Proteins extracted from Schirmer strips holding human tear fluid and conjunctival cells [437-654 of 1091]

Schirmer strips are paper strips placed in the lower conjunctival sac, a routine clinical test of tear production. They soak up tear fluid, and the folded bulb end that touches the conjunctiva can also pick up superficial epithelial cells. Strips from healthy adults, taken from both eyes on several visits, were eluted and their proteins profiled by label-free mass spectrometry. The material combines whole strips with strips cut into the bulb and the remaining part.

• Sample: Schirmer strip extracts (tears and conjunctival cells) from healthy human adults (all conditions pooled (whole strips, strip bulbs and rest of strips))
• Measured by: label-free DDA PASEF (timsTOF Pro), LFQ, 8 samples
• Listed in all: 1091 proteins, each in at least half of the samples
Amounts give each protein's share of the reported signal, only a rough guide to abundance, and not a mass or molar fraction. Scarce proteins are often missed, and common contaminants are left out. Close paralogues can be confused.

437. Nucleolin (NCL) [P19338]	82 ppm, found in 6 of 8
438. Envoplakin (EVPL) [Q92817]	81 ppm, found in 7 of 8
439. L-lactate dehydrogenase B chain (LDHB) [P07195]	80 ppm, found in 7 of 8
440. Small ribosomal subunit protein eS8 (RPS8) [P62241]	80 ppm, found in 7 of 8
441. Prominin-1 (PROM1) [O43490]	80 ppm
442. Glutamine--fructose-6-phosphate aminotransferase [isomerizing] 1 (GFPT1) [Q06210]	80 ppm, found in 7 of 8
443. Tryptophan--tRNA ligase, cytoplasmic (WARS1) [P23381]	80 ppm, found in 6 of 8
444. Hepatoma-derived growth factor (HDGF) [P51858]	80 ppm, found in 7 of 8
445. Glycerol-3-phosphate dehydrogenase 1-like protein (GPD1L) [Q8N335]	80 ppm, found in 6 of 8
446. Di-N-acetylchitobiase (CTBS) [Q01459]	79 ppm, found in 7 of 8
447. Rab GDP dissociation inhibitor alpha (GDI1) [P31150]	79 ppm, found in 7 of 8
448. Elongation factor 1-gamma (EEF1G) [P26641]	79 ppm, found in 7 of 8
449. Elongation factor 1-beta (EEF1B2) [P24534]	78 ppm, found in 7 of 8
450. Ras-related protein Rab-7a (RAB7A) [P51149]	78 ppm, found in 7 of 8
451. Clathrin heavy chain 1 (CLTC) [Q00610]	78 ppm, found in 5 of 8
452. T-complex protein 1 subunit beta (CCT2) [P78371]	77 ppm, found in 6 of 8
453. Ubiquitin-conjugating enzyme E2 L3 (UBE2L3) [P68036]	76 ppm, found in 6 of 8
454. Acidic leucine-rich nuclear phosphoprotein 32 family member A (ANP32A) [P39687]	76 ppm, found in 6 of 8
455. Tumor-associated calcium signal transducer 2 (TACSTD2) [P09758]	76 ppm, found in 5 of 8
456. Coronin-1A (CORO1A) [P31146]	75 ppm, found in 7 of 8
457. T-complex protein 1 subunit zeta (CCT6A) [P40227]	75 ppm, found in 6 of 8
458. Proteasome subunit beta type-3 (PSMB3) [P49720]	74 ppm
459. Collagen alpha-1(XIV) chain (COL14A1) [Q05707]	74 ppm
460. Glutathione S-transferase omega-1 (GSTO1) [P78417]	74 ppm, found in 6 of 8
461. Cathepsin S (CTSS) [P25774]	74 ppm
462. Gamma-glutamylcyclotransferase (GGCT) [O75223]	73 ppm
463. Glucosamine-6-phosphate deaminase 1 (GNPDA1) [P46926]	73 ppm, found in 6 of 8
464. Angiogenin (ANG) [P03950]	73 ppm, found in 6 of 8
465. Tissue factor (F3) [P13726]	73 ppm, found in 5 of 8
466. N-acetyl-D-glucosamine kinase (NAGK) [Q9UJ70]	72 ppm, found in 7 of 8
467. Small ubiquitin-related modifier 2 (SUMO2) [P61956]	72 ppm, found in 7 of 8
468. Lymphocyte-specific protein 1 (LSP1) [P33241]	72 ppm, found in 7 of 8
469. S-phase kinase-associated protein 1 (SKP1) [P63208]	71 ppm, found in 6 of 8
470. Adenylate kinase isoenzyme 1 (AK1) [P00568]	71 ppm, found in 6 of 8
471. Serine/threonine-protein phosphatase 2A 65 kDa regulatory subunit A alpha isoform (PPP2R1A) [P30153]	71 ppm, found in 6 of 8
472. Serine--tRNA ligase, cytoplasmic (SARS1) [P49591]	71 ppm, found in 7 of 8
473. T-complex protein 1 subunit alpha (TCP1) [P17987]	71 ppm, found in 6 of 8
474. Coronin-1B (CORO1B) [Q9BR76]	70 ppm, found in 6 of 8
475. Trefoil factor 3 (TFF3) [Q07654]	70 ppm, found in 4 of 8
476. Tubulin-specific chaperone A (TBCA) [O75347]	69 ppm
477. Poly(rC)-binding protein 2 (PCBP2) [Q15366]	69 ppm, found in 7 of 8
478. Large ribosomal subunit protein uL18 (RPL5) [P46777]	69 ppm, found in 7 of 8
479. 14-3-3 protein eta (YWHAH) [Q04917]	69 ppm
480. Proteasome subunit beta type-2 (PSMB2) [P49721]	68 ppm, found in 7 of 8
481. Complement component C7 (C7) [P10643]	68 ppm
482. Syntenin-1 (SDCBP) [O00560]	67 ppm
483. HLA class I histocompatibility antigen, C alpha chain (HLA-C) [P10321]	67 ppm
484. NSFL1 cofactor p47 (NSFL1C) [Q9UNZ2]	67 ppm, found in 7 of 8
485. Guanine nucleotide-binding protein G(I)/G(S)/G(T) subunit beta-1 (GNB1) [P62873]	67 ppm, found in 7 of 8
486. Ribosome-binding protein 1 (RRBP1) [Q9P2E9]	66 ppm, found in 7 of 8
487. ERO1-like protein alpha (ERO1A) [Q96HE7]	66 ppm, found in 7 of 8
488. 60 kDa heat shock protein, mitochondrial (HSPD1) [P10809]	66 ppm, found in 5 of 8
489. Ras-related protein Rab-2A (RAB2A/RAB2B) [P61019]	65 ppm, found in 7 of 8
490. Translationally-controlled tumor protein (TPT1) [P13693]	65 ppm, found in 7 of 8
491. Protein S100-A12 (S100A12) [P80511]	65 ppm
492. Protein FAM3D (FAM3D) [Q96BQ1]	65 ppm
493. Ras-related C3 botulinum toxin substrate 1 (RAC1) [P63000]	65 ppm
494. Chloride intracellular channel protein 6 (CLIC6) [Q96NY7]	65 ppm, found in 6 of 8
495. Beta-mannosidase (MANBA) [O00462]	65 ppm, found in 7 of 8
496. Tropomodulin-3 (TMOD3) [Q9NYL9]	64 ppm, found in 7 of 8
497. Hemoglobin subunit alpha (HBA1) [P69905]	64 ppm, found in 7 of 8
498. Ganglioside GM2 activator (GM2A) [P17900]	64 ppm, found in 6 of 8
499. Junction plakoglobin (JUP) [P14923]	64 ppm, found in 6 of 8
500. Immunoglobulin kappa variable 2-30 (IGKV2-30/IGKV2D-30) [P06310]	64 ppm, found in 6 of 8
501. Y-box-binding protein 1 (YBX1) [P67809]	64 ppm
502. N-acetylmuramoyl-L-alanine amidase (PGLYRP2) [Q96PD5]	64 ppm, found in 5 of 8
503. Low-density lipoprotein receptor-related protein 1B (LRP1B) [Q9NZR2]	63 ppm, found in 7 of 8
504. Ubiquitin-ribosomal protein eS31 fusion protein (RPS27A/UBA52/UBB/…) [P62979]	63 ppm
505. Aflatoxin B1 aldehyde reductase member 2 (AKR7A2) [O43488]	62 ppm, found in 7 of 8
506. Lysine--tRNA ligase (KARS1) [Q15046]	62 ppm, found in 7 of 8
507. Olfactomedin-4 (OLFM4) [Q6UX06]	61 ppm
508. N(G),N(G)-dimethylarginine dimethylaminohydrolase 1 (DDAH1) [O94760]	61 ppm, found in 6 of 8
509. Angiotensinogen (AGT) [P01019]	61 ppm, found in 6 of 8
510. Immunoglobulin heavy variable 1-69D (IGHV1-69D/IGHV1-69) [A0A0B4J2H0]	60 ppm, found in 7 of 8
511. Microtubule-associated protein RP/EB family member 1 (MAPRE1) [Q15691]	60 ppm, found in 7 of 8
512. Tetranectin (CLEC3B) [P05452]	60 ppm, found in 6 of 8
513. Cytoplasmic aconitate hydratase (ACO1) [P21399]	59 ppm, found in 6 of 8
514. Elongin-B (ELOB) [Q15370]	59 ppm, found in 7 of 8
515. Alkaline phosphatase, tissue-nonspecific isozyme (ALPL) [P05186]	59 ppm
516. Glycogen phosphorylase, brain form (PYGB) [P11216]	59 ppm, found in 6 of 8
517. ADP-sugar pyrophosphatase (NUDT5) [Q9UKK9]	59 ppm, found in 7 of 8
518. Spectrin alpha chain, non-erythrocytic 1 (SPTAN1) [Q13813]	58 ppm, found in 7 of 8
519. Phosphomannomutase 2 (PMM2) [O15305]	58 ppm, found in 6 of 8
520. Protein disulfide-isomerase A4 (PDIA4) [P13667]	58 ppm, found in 7 of 8
521. T-complex protein 1 subunit delta (CCT4) [P50991]	58 ppm, found in 6 of 8
522. Alpha-crystallin B chain (CRYAB) [P02511]	57 ppm, found in 6 of 8
523. Complement C1r subcomponent (C1R) [P00736]	57 ppm
524. Biotinidase (BTD) [P43251]	57 ppm
525. V-type proton ATPase subunit G 1 (ATP6V1G1) [O75348]	57 ppm, found in 7 of 8
526. Small ribosomal subunit protein uS7 (RPS5) [P46782]	56 ppm, found in 6 of 8
527. Desmoglein-2 (DSG2) [Q14126]	56 ppm, found in 6 of 8
528. Tax1-binding protein 3 (TAX1BP3) [O14907]	56 ppm, found in 7 of 8
529. Cathepsin Z (CTSZ) [Q9UBR2]	56 ppm
530. Large ribosomal subunit protein uL1 (RPL10A) [P62906]	56 ppm, found in 6 of 8
531. Non-selective voltage-gated ion channel VDAC1 (VDAC1) [P21796]	56 ppm, found in 4 of 8
532. Tubulin beta chain (TUBB) [P07437]	56 ppm, found in 6 of 8
533. Serine/threonine-protein phosphatase CPPED1 (CPPED1) [Q9BRF8]	56 ppm, found in 7 of 8
534. Serpin B6 (SERPINB6) [P35237]	55 ppm, found in 6 of 8
535. Astrocytic phosphoprotein PEA-15 (PEA15) [Q15121]	55 ppm, found in 7 of 8
536. Phospholysine phosphohistidine inorganic pyrophosphate phosphatase (LHPP) [Q9H008]	55 ppm, found in 6 of 8
537. Secernin-1 (SCRN1) [Q12765]	54 ppm, found in 6 of 8
538. Guanine nucleotide-binding protein G(I)/G(S)/G(T) subunit beta-2 (GNB2) [P62879]	54 ppm, found in 5 of 8
539. Epiplakin (EPPK1) [P58107]	53 ppm, found in 4 of 8
540. Fibromodulin (FMOD) [Q06828]	53 ppm, found in 5 of 8
541. Inositol monophosphatase 1 (IMPA1) [P29218]	53 ppm, found in 5 of 8
542. Serine/threonine-protein phosphatase 2A 55 kDa regulatory subunit B alpha isoform (PPP2R2A) [P63151]	53 ppm, found in 6 of 8
543. Immunoglobulin heavy variable 1-2 (IGHV1-2) [P23083]	53 ppm, found in 7 of 8
544. Plastin-2 (LCP1) [P13796]	53 ppm, found in 6 of 8
545. SH3 domain-binding glutamic acid-rich-like protein 3 (SH3BGRL3) [Q9H299]	52 ppm, found in 6 of 8
546. Small ribosomal subunit protein eS19 (RPS19) [P39019]	52 ppm, found in 7 of 8
547. Fumarate hydratase, mitochondrial (FH) [P07954]	52 ppm, found in 7 of 8
548. Large ribosomal subunit protein P2 (RPLP2) [P05387]	52 ppm, found in 6 of 8
549. Leucine-rich alpha-2-glycoprotein (LRG1) [P02750]	52 ppm, found in 6 of 8
550. Ubiquitin-conjugating enzyme E2 variant 1 (UBE2V1) [Q13404]	52 ppm, found in 6 of 8
551. Glutamate dehydrogenase 1, mitochondrial (GLUD1/GLUD2) [P00367]	52 ppm, found in 4 of 8
552. Immunoglobulin heavy variable 3-15 (IGHV3-15) [A0A0B4J1V0]	52 ppm, found in 7 of 8
553. Large ribosomal subunit protein uL3 (RPL3) [P39023]	51 ppm, found in 7 of 8
554. Phosphopentomutase (PGM2) [Q96G03]	51 ppm, found in 6 of 8
555. Ras-related protein Rab-11B (RAB11B/RAB11A) [Q15907]	51 ppm, found in 6 of 8
556. Large ribosomal subunit protein uL11 (RPL12) [P30050]	51 ppm, found in 7 of 8
557. Glutathione S-transferase theta-1 (GSTT1) [P30711]	51 ppm, found in 5 of 8
558. ATP-dependent 6-phosphofructokinase, liver type (PFKL) [P17858]	51 ppm, found in 5 of 8
559. Alpha-actinin-1 (ACTN1) [P12814]	50 ppm, found in 7 of 8
560. T-complex protein 1 subunit eta (CCT7) [Q99832]	50 ppm, found in 5 of 8
561. Epidermal growth factor receptor kinase substrate 8-like protein 2 (EPS8L2) [Q9H6S3]	50 ppm, found in 7 of 8
562. Solute carrier family 38 member 10 (SLC38A10) [Q9HBR0]	50 ppm, found in 6 of 8
563. Vacuolar protein sorting-associated protein 4B (VPS4B) [O75351]	50 ppm, found in 6 of 8
564. Trifunctional purine biosynthetic protein adenosine-3 (GART) [P22102]	49 ppm, found in 6 of 8
565. Caspase-7 (CASP7) [P55210]	49 ppm, found in 5 of 8
566. Ras-related protein Rab-14 (RAB14) [P61106]	49 ppm, found in 7 of 8
567. Secernin-2 (SCRN2) [Q96FV2]	49 ppm, found in 5 of 8
568. Mannose-1-phosphate guanylyltransferase catalytic subunit beta (GMPPB) [Q9Y5P6]	49 ppm
569. Tropomyosin alpha-3 chain (TPM3) [P06753]	48 ppm, found in 7 of 8
570. T-complex protein 1 subunit gamma (CCT3) [P49368]	48 ppm, found in 7 of 8
571. Apolipoprotein A-IV (APOA4) [P06727]	48 ppm, found in 5 of 8
572. Protein AMBP (AMBP) [P02760]	48 ppm, found in 6 of 8
573. Immunoglobulin lambda variable 1-47 (IGLV1-47/IGLV1-44) [P01700]	48 ppm
574. Thrombospondin-1 (THBS1) [P07996]	47 ppm, found in 7 of 8
575. Out at first protein homolog (OAF) [Q86UD1]	47 ppm, found in 6 of 8
576. Collagen alpha-1(VI) chain (COL6A1) [P12109]	47 ppm, found in 7 of 8
577. Proteasome subunit beta type-9 (PSMB9) [P28065]	47 ppm, found in 6 of 8
578. Catenin alpha-1 (CTNNA1) [P35221]	47 ppm, found in 5 of 8
579. Sciellin (SCEL) [O95171]	47 ppm, found in 7 of 8
580. Peptidyl-prolyl cis-trans isomerase FKBP3 (FKBP3) [Q00688]	46 ppm, found in 7 of 8
581. Purine nucleoside phosphorylase (PNP) [P00491]	46 ppm, found in 6 of 8
582. Dihydropyrimidine dehydrogenase [NADP(+)] (DPYD) [Q12882]	46 ppm, found in 5 of 8
583. Protein Niban 1 (NIBAN1) [Q9BZQ8]	46 ppm, found in 4 of 8
584. Small ribosomal subunit protein uS3 (RPS3) [P23396]	46 ppm, found in 6 of 8
585. Serine/threonine-protein phosphatase 2A catalytic subunit beta isoform (PPP2CB) [P62714]	45 ppm, found in 7 of 8
586. CD44 antigen (CD44) [P16070]	45 ppm
587. Hemoglobin subunit beta (HBB) [P68871]	45 ppm, found in 5 of 8
588. Acyl-CoA-binding protein (DBI) [P07108]	45 ppm, found in 7 of 8
589. Galectin-1 (LGALS1) [P09382]	45 ppm, found in 7 of 8
590. Asparagine--tRNA ligase, cytoplasmic (NARS1) [O43776]	44 ppm, found in 6 of 8
591. Polyadenylate-binding protein 1 (PABPC1) [P11940]	44 ppm, found in 7 of 8
592. Protein SET (SET/SETSIP) [Q01105]	44 ppm, found in 7 of 8
593. Aldehyde dehydrogenase, mitochondrial (ALDH2) [P05091]	44 ppm, found in 5 of 8
594. C-1-tetrahydrofolate synthase, cytoplasmic (MTHFD1) [P11586]	44 ppm, found in 6 of 8
595. Coatomer subunit beta' (COPB2) [P35606]	44 ppm, found in 6 of 8
596. Large ribosomal subunit protein uL30 (RPL7) [P18124]	43 ppm, found in 6 of 8
597. Eukaryotic translation initiation factor 4H (EIF4H) [Q15056]	43 ppm, found in 7 of 8
598. Glutathione S-transferase A2 (GSTA2/GSTA1) [P09210]	43 ppm, found in 6 of 8
599. Golgi reassembly-stacking protein 2 (GORASP2) [Q9H8Y8]	43 ppm, found in 6 of 8
600. Serine/threonine-protein phosphatase 2A activator (PTPA) [Q15257]	43 ppm, found in 5 of 8
601. 26S proteasome non-ATPase regulatory subunit 4 (PSMD4) [P55036]	43 ppm, found in 7 of 8
602. Palmitoyl-protein thioesterase 1 (PPT1) [P50897]	42 ppm, found in 6 of 8
603. Lysosomal alpha-glucosidase (GAA) [P10253]	42 ppm
604. Small ribosomal subunit protein eS28 (RPS28) [P62857]	42 ppm, found in 5 of 8
605. Polypyrimidine tract-binding protein 1 (PTBP1) [P26599]	42 ppm, found in 6 of 8
606. Inosine triphosphate pyrophosphatase (ITPA) [Q9BY32]	42 ppm, found in 5 of 8
607. Charged multivesicular body protein 4b (CHMP4B) [Q9H444]	42 ppm
608. Myeloblastin (PRTN3) [P24158]	42 ppm, found in 7 of 8
609. Actin-related protein 2/3 complex subunit 3 (ARPC3) [O15145]	42 ppm, found in 7 of 8
610. UV excision repair protein RAD23 homolog B (RAD23B) [P54727]	42 ppm, found in 6 of 8
611. Adenosine kinase (ADK) [P55263]	41 ppm, found in 7 of 8
612. Proteasome subunit alpha type-4 (PSMA4) [P25789]	41 ppm, found in 6 of 8
613. Coactosin-like protein (COTL1) [Q14019]	41 ppm, found in 7 of 8
614. Actin-related protein 2/3 complex subunit 5 (ARPC5) [O15511]	41 ppm, found in 6 of 8
615. DnaJ homolog subfamily B member 1 (DNAJB1) [P25685]	41 ppm, found in 6 of 8
616. EGF-containing fibulin-like extracellular matrix protein 1 (EFEMP1) [Q12805]	41 ppm
617. Sarcoplasmic/endoplasmic reticulum calcium ATPase 2 (ATP2A2) [P16615]	41 ppm, found in 4 of 8
618. Heterogeneous nuclear ribonucleoprotein F (HNRNPF) [P52597]	41 ppm, found in 7 of 8
619. Beta-1,3-N-acetylglucosaminyltransferase lunatic fringe (LFNG) [Q8NES3]	40 ppm, found in 6 of 8
620. Small ribosomal subunit protein eS6 (RPS6) [P62753]	40 ppm, found in 6 of 8
621. Tissue alpha-L-fucosidase (FUCA1) [P04066]	40 ppm, found in 7 of 8
622. Protein S100-A10 (S100A10) [P60903]	40 ppm, found in 5 of 8
623. Kinesin-1 heavy chain (KIF5B) [P33176]	40 ppm, found in 5 of 8
624. Mannose-6-phosphate isomerase (MPI) [P34949]	40 ppm, found in 7 of 8
625. Breast carcinoma-amplified sequence 1 (BCAS1) [O75363]	40 ppm, found in 6 of 8
626. Triokinase/FMN cyclase (TKFC) [Q3LXA3]	40 ppm, found in 6 of 8
627. Thioredoxin-dependent peroxide reductase, mitochondrial (PRDX3) [P30048]	39 ppm, found in 6 of 8
628. Protein ERGIC-53 (LMAN1) [P49257]	39 ppm, found in 6 of 8
629. Delta-aminolevulinic acid dehydratase (ALAD) [P13716]	39 ppm, found in 5 of 8
630. Large ribosomal subunit protein uL4 (RPL4) [P36578]	39 ppm, found in 6 of 8
631. BAG family molecular chaperone regulator 1 (BAG1) [Q99933]	39 ppm, found in 4 of 8
632. Aldo-keto reductase family 1 member D1 (AKR1D1) [P51857]	39 ppm, found in 6 of 8
633. Kinesin-like protein KIF21A (KIF21A) [Q7Z4S6]	39 ppm, found in 6 of 8
634. Aspartyl/asparaginyl beta-hydroxylase (ASPH) [Q12797]	39 ppm, found in 6 of 8
635. Normal mucosa of esophagus-specific gene 1 protein (NMES1) [Q9C002]	39 ppm, found in 4 of 8
636. Immunoglobulin kappa variable 1-5 (IGKV1-5) [P01602]	39 ppm, found in 6 of 8
637. Staphylococcal nuclease domain-containing protein 1 (SND1) [Q7KZF4]	38 ppm, found in 6 of 8
638. LIM and SH3 domain protein 1 (LASP1) [Q14847]	38 ppm, found in 7 of 8
639. Adenosylhomocysteinase 3 (AHCYL2) [Q96HN2]	38 ppm, found in 6 of 8
640. Dynein light chain 1, cytoplasmic (DYNLL1) [P63167]	38 ppm, found in 7 of 8
641. Tumor necrosis factor ligand superfamily member 13 (TNFSF13) [O75888]	38 ppm
642. Septin-2 (SEPTIN2) [Q15019]	38 ppm, found in 5 of 8
643. 26S proteasome non-ATPase regulatory subunit 7 (PSMD7) [P51665]	38 ppm, found in 6 of 8
644. Cysteine and glycine-rich protein 1 (CSRP1) [P21291]	38 ppm, found in 7 of 8
645. D-3-phosphoglycerate dehydrogenase (PHGDH) [O43175]	38 ppm, found in 4 of 8
646. Dihydropteridine reductase (QDPR) [P09417]	37 ppm, found in 5 of 8
647. Plasma kallikrein (KLKB1) [P03952]	37 ppm, found in 5 of 8
648. Coagulation factor V (F5) [P12259]	37 ppm, found in 5 of 8
649. Prostaglandin reductase 1 (PTGR1) [Q14914]	37 ppm, found in 7 of 8
650. Large ribosomal subunit protein eL15 (RPL15) [P61313]	37 ppm, found in 7 of 8
651. Carboxypeptidase Q (CPQ) [Q9Y646]	37 ppm, found in 6 of 8
652. Immunoglobulin heavy variable 1-18 (IGHV1-18) [A0A0C4DH31]	37 ppm
653. Heterogeneous nuclear ribonucleoprotein M (HNRNPM) [P52272]	37 ppm, found in 6 of 8
654. ADP-ribosylation factor-like protein 3 (ARL3) [P36405]	37 ppm, found in 6 of 8